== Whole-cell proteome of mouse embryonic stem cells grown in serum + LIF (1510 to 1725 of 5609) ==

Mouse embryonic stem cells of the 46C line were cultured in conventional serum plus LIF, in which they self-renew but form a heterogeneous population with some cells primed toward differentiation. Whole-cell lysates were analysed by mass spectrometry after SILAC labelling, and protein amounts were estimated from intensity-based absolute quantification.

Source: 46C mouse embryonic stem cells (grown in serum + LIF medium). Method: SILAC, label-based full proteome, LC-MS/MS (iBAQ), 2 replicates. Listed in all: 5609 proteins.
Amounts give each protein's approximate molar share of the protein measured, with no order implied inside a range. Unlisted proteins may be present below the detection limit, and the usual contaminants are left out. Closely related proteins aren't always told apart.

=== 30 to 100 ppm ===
Abi1 (Abl interactor 1); Acad9 (Complex I assembly factor ACAD9, mitochondrial); Acot9/Acot10 (Acyl-coenzyme A thioesterase 9, mitochondrial); Actr1b (Beta-centractin); Acy1 (Aminoacylase-1); Afg2a (ATPase family gene 2 protein homolog A); Ahcyl2 (Putative adenosylhomocysteinase 3); Aldh6a1 (Methylmalonate-semialdehyde/malonate-semialdehyde dehydrogenase [acylating], mitochondrial); Alkbh5 (RNA demethylase ALKBH5); Anxa7 (Annexin A7); Ap1s1 (AP-1 complex subunit sigma-1A); Arl3 (ADP-ribosylation factor-like protein 3); Atp1b1 (Sodium/potassium-transporting ATPase subunit beta-1); Baz2a (Bromodomain adjacent to zinc finger domain protein 2A); Bcl7c/Bcl7b/Bcl7a (B-cell CLL/lymphoma 7 protein family member C); Brd4 (Bromodomain-containing protein 4); Bst2 (Bone marrow stromal antigen 2); Capn1 (Calpain-1 catalytic subunit); Ccdc124 (Coiled-coil domain-containing protein 124); Ccdc6 (Coiled-coil domain-containing protein 6); Cdh1 (Cadherin-1); Cenpa (Histone H3-like centromeric protein A); Cetn3 (Centrin-3); Cfl2 (Cofilin-2); Chek1 (Serine/threonine-protein kinase Chk1).
Chmp1b1/Chmp1b2 (Charged multivesicular body protein 1B1); Ciao2b (Cytosolic iron-sulfur assembly component 2B); Cip2a (Protein CIP2A); Cisd2 (CDGSH iron-sulfur domain-containing protein 2); Cmc1 (COX assembly mitochondrial protein homolog); Cnbp (CCHC-type zinc finger nucleic acid binding protein); Cnot1 (CCR4-NOT transcription complex subunit 1); Colgalt1 (Procollagen galactosyltransferase 1); Copg1 (Coatomer subunit gamma-1); Cstf3 (Cleavage stimulation factor subunit 3); Cwc27 (Spliceosome-associated protein CWC27 homolog); Cyp51a1 (Lanosterol 14-alpha demethylase); Dagla (Diacylglycerol lipase-alpha); Dbnl (Drebrin-like protein); Dcakd (Dephospho-CoA kinase domain-containing protein); Dctpp1 (dCTP pyrophosphatase 1); Ddi2 (Protein DDI1 homolog 2); Ddx51 (ATP-dependent RNA helicase DDX51); Derl1 (Derlin-1); Dhrs4 (Dehydrogenase/reductase SDR family member 4); Dhx8 (ATP-dependent RNA helicase DHX8); Dnajb1 (DnaJ homolog subfamily B member 1); Dnajc19 (Mitochondrial import inner membrane translocase subunit TIM14); Dppa4 (Developmental pluripotency-associated protein 4); Drg2 (Developmentally-regulated GTP-binding protein 2).
Echdc2 (Enoyl-CoA hydratase domain-containing protein 2, mitochondrial); Eed (Polycomb protein EED); Efhd2 (EF-hand domain-containing protein D2); Ehd4 (EH domain-containing protein 4); Elac2 (Zinc phosphodiesterase ELAC protein 2); Eml2 (Echinoderm microtubule-associated protein-like 2); Eps15l1 (Epidermal growth factor receptor substrate 15-like 1); Eras (GTPase ERas); Ero1a (ERO1-like protein alpha); Far1 (Fatty acyl-CoA reductase 1); Fbxo22 (F-box only protein 22); Fermt2 (Fermitin family homolog 2); Fhl3 (Four and a half LIM domains protein 3); Fmr1 (Fragile X messenger ribonucleoprotein 1); Fnta (Protein farnesyltransferase/geranylgeranyltransferase type-1 subunit alpha); Frg1 (Protein FRG1); Fsaf1 (40S small subunit processome assembly factor 1); Fxyd6 (FXYD domain-containing ion transport regulator 6); Gatad2b (Transcriptional repressor p66-beta); Gcat (2-amino-3-ketobutyrate coenzyme A ligase, mitochondrial); Gcn1 (Stalled ribosome sensor GCN1); Gga3 (ADP-ribosylation factor-binding protein GGA3); Gna11 (Guanine nucleotide-binding protein subunit alpha-11); Gon7 (EKC/KEOPS complex subunit GON7); Gpd1l (Glycerol-3-phosphate dehydrogenase 1-like protein).
Grwd1 (Glutamate-rich WD repeat-containing protein 1); Gtf2i (General transcription factor II-I); Gtse1 (G2 and S phase-expressed protein 1); Guk1 (Guanylate kinase); Hdgfl2 (Hepatoma-derived growth factor-related protein 2); Hexim1 (Protein HEXIM1); Hmces (Abasic site processing protein HMCES); Hmgb3 (High mobility group protein B3); Hsd17b11 (Estradiol 17-beta-dehydrogenase 11); Igbp1 (Immunoglobulin-binding protein 1); Igf2bp2 (Insulin-like growth factor 2 mRNA-binding protein 2); Ilkap (Integrin-linked kinase-associated serine/threonine phosphatase 2C); Incenp (Inner centromere protein); Jade1 (Protein Jade-1); Kif22 (Kinesin-like protein KIF22); Krt19 (Keratin, type I cytoskeletal 19); Lamtor2 (Ragulator complex protein LAMTOR2); Larp1 (La-related protein 1); Lima1 (LIM domain and actin-binding protein 1); Lrrc40 (Leucine-rich repeat-containing protein 40); Ltv1 (Protein LTV1 homolog); Luc7l3 (Luc7-like protein 3); Mapk14 (Mitogen-activated protein kinase 14); Mapkapk5 (MAP kinase-activated protein kinase 5); Mettl16 (RNA N(6)-adenosine-methyltransferase METTL16).
Mfge8 (Lactadherin); Mocs3 (Adenylyltransferase and sulfurtransferase MOCS3); Morf4l1 (Mortality factor 4-like protein 1); Mphosph10 (U3 small nucleolar ribonucleoprotein protein MPP10); Mre11 (Double-strand break repair protein MRE11); Mrpl22 (Large ribosomal subunit protein uL22m); Mrps17 (Small ribosomal subunit protein uS17m); Mrps27 (Small ribosomal subunit protein mS27); Mrps5 (Small ribosomal subunit protein uS5m); Myh10 (Myosin-10); Naa10 (N-alpha-acetyltransferase 10); Naa25 (N-alpha-acetyltransferase 25, NatB auxiliary subunit); Nacc1 (Nucleus accumbens-associated protein 1); Napg (Gamma-soluble NSF attachment protein); Nbn (Nibrin); Ncapd2 (Condensin complex subunit 1); Ncaph (Condensin complex subunit 2); Ncln (BOS complex subunit NCLN); Ndufa10 (NADH dehydrogenase [ubiquinone] 1 alpha subcomplex subunit 10, mitochondrial); Nfu1 (NFU1 iron-sulfur cluster scaffold homolog, mitochondrial); Nhp2 (H/ACA ribonucleoprotein complex subunit 2); Nif3l1 (NIF3-like protein 1); Nipsnap2 (Protein NipSnap homolog 2); Nit2 (Omega-amidase NIT2); Nln (Neurolysin, mitochondrial).
Nob1 (RNA-binding protein NOB1); Noc2l (Nucleolar complex protein 2 homolog); Nol10 (Nucleolar protein 10); Nol7 (U3 small nucleolar RNA-associated protein NOL7); Nop14 (Nucleolar protein 14); Nucb1 (Nucleobindin-1); Nudcd1 (NudC domain-containing protein 1); Nudcd3 (NudC domain-containing protein 3); Nudt3 (Diphosphoinositol polyphosphate phosphohydrolase 1); Nup155 (Nuclear pore complex protein Nup155); Nup43 (Nucleoporin Nup43); Nup50 (Nuclear pore complex protein Nup50); Nup88 (Nuclear pore complex protein Nup88); Ormdl2 (ORM1-like protein 2); Parn (Poly(A)-specific ribonuclease PARN); Pck2 (Phosphoenolpyruvate carboxykinase [GTP], mitochondrial); Pcnp (PEST proteolytic signal-containing nuclear protein); Pdcd10 (Programmed cell death protein 10); Pelp1 (Proline-, glutamic acid- and leucine-rich protein 1); Phaf1 (Phagosome assembly factor 1); Pitrm1 (Presequence protease, mitochondrial); Plk1 (Serine/threonine-protein kinase PLK1); Pold1 (DNA polymerase delta catalytic subunit); Pole3 (DNA polymerase epsilon subunit 3); Polr2a (DNA-directed RNA polymerase II subunit RPB1).
Ppa2 (Inorganic pyrophosphatase 2, mitochondrial); Ppp1r12a (Protein phosphatase 1 regulatory subunit 12A); Ppp1r14b (Protein phosphatase 1 regulatory subunit 14B); Ppp1r8 (Nuclear inhibitor of protein phosphatase 1); Ppp2r5c (Serine/threonine-protein phosphatase 2A 56 kDa regulatory subunit gamma isoform); Ppp4r3a (Serine/threonine-protein phosphatase 4 regulatory subunit 3A); Ppwd1 (Peptidylprolyl isomerase domain and WD repeat-containing protein 1); Pura (Transcriptional activator protein Pur-alpha); Pycard (Apoptosis-associated speck-like protein containing a CARD); Rab21 (Ras-related protein Rab-21); Rabggta (Geranylgeranyl transferase type-2 subunit alpha); Rad21 (Double-strand-break repair protein rad21 homolog); Rbis (Ribosomal biogenesis factor); Rbm26 (RNA-binding protein 26); Rbm34 (RNA-binding protein 34); Rbpms2 (RNA-binding protein with multiple splicing 2); Reep6 (Receptor expression-enhancing protein 6); Rfc1 (Replication factor C subunit 1); Rida (2-iminobutanoate/2-iminopropanoate deaminase); Rif1 (Telomere-associated protein RIF1); Rnaseh2a (Ribonuclease H2 subunit A); Rnf181 (E3 ubiquitin-protein ligase RNF181); Rpf2 (Ribosome production factor 2 homolog); Rprd1a (Regulation of nuclear pre-mRNA domain-containing protein 1A); Rps19bp1 (Active regulator of SIRT1).
Rttn (Rotatin); S100a11 (Protein S100-A11); Samm50 (Sorting and assembly machinery component 50 homolog); Scpep1 (Retinoid-inducible serine carboxypeptidase); Sdad1 (Protein SDA1 homolog); Sec62 (Translocation protein SEC62); Serpinh1 (Serpin H1); Smarcad1 (SWI/SNF-related matrix-associated actin-dependent regulator of chromatin subfamily A containing DEAD/H box 1); Snf8 (Vacuolar-sorting protein SNF8); Srp54 (Signal recognition particle subunit SRP54); Ssu72 (RNA polymerase II subunit A C-terminal domain phosphatase SSU72); Suz12 (Polycomb protein Suz12); Taf7 (Transcription initiation factor TFIID subunit 7); Tarbp2 (RISC-loading complex subunit TARBP2); Tbc1d15 (TBC1 domain family member 15); Tbcc (Tubulin-specific chaperone C); Terf1 (Telomeric repeat-binding factor 1); Thrap3 (Thyroid hormone receptor-associated protein 3); Timm23 (Mitochondrial import inner membrane translocase subunit Tim23); Tiprl (TIP41-like protein); Tln1 (Talin-1); Tm9sf4 (Transmembrane 9 superfamily member 4); Tmem160 (Transmembrane protein 160); Trim25 (E3 ubiquitin/ISG15 ligase TRIM25); Trip12 (E3 ubiquitin-protein ligase TRIP12).
Ttll12 (Tubulin--tyrosine ligase-like protein 12); Twf2 (Twinfilin-2); Ublcp1 (Ubiquitin-like domain-containing CTD phosphatase 1); Ufc1 (Ubiquitin-fold modifier-conjugating enzyme 1); Uggt1 (UDP-glucose:glycoprotein glucosyltransferase 1); Usp48 (Ubiquitin carboxyl-terminal hydrolase 48); Usp9x (Ubiquitin carboxyl-terminal hydrolase 9X); Utp15 (U3 small nucleolar RNA-associated protein 15 homolog); Utp20 (Small subunit processome component 20 homolog); Vps36 (Vacuolar protein-sorting-associated protein 36); Vti1b (Vesicle transport through interaction with t-SNAREs homolog 1B); Wasl (Actin nucleation-promoting factor WASL); Wtap (Pre-mRNA-splicing regulator WTAP); Xpot (Exportin-T); Zc3h15 (Zinc finger CCCH domain-containing protein 15); Znf593 (Zinc finger protein 593).